# Rattus norvegicus Mrps10, Small ribosomal subunit protein uS10m

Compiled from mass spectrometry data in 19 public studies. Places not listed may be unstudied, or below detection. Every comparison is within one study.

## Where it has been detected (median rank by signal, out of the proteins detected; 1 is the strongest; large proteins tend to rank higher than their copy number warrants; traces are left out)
kidney tubules; rank 1600 of 5900 (1 study)
atrial cardiomyocytes; rank 1500 of 4400 (1 study)
glomerulus; rank 2400 of 6200 (1 study)
INS-1E cells; rank 3200 of 10000 (1 study)
heart; rank 2600 of 6400 (3 studies, 2300 to 2800)
left ventricle; rank 2400 of 5400 (1 study)
heart left ventricle; rank 1900 of 3000 (2 studies, 1900 to 2000)
right ventricle; rank 2600 of 5300 (1 study)
primitive heart tube; rank 3200 of 7100 (1 study)
NR8383 cells; rank 2900 of 6000 (1 study)
right atrium; rank 3000 of 5700 (1 study)
heart primordium; rank 3600 of 7200 (1 study)
kidney; rank 3700 of 7600 (2 studies)
left atrium; rank 3200 of 5600 (1 study)
bone marrow mesenchymal stromal cells; rank 3800 of 7300 (1 study)
hippocampus; rank 4400 of 8500 (2 studies, 3400 to 5400)
cultured neuronal cells; rank 3900 of 6300 (1 study)
cardiomyocytes; rank 3700 of 5500 (1 study)
neurointermediate lobe of pituitary; rank 5400 of 7800 (1 study)

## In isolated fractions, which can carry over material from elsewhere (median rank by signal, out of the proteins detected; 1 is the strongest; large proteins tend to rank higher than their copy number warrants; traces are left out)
INS-1E cells, membranes; rank 1200 of 9300 (1 study)
liver, microsomes; rank 1500 of 5400 (1 study)

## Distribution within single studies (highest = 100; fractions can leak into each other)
fractions of INS-1E cells: membranes 100, whole 29, nucleus 24

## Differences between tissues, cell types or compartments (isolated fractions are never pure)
membrane fraction vs total lysate [Rattus norvegicus INS-1E cells]: 2.8-fold higher (n=3)